== Cavia porcellus Skp1 Uncharacterized protein ==

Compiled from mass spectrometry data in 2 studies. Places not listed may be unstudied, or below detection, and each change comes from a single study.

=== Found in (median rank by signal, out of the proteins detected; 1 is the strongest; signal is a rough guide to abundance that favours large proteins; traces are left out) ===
  cochlea; #210 of 1300 (1 study)
  retina; #1200 of 6600 (1 study)
  choroid; #1200 of 6700 (1 study)
  sclera; #1500 of 6100 (1 study)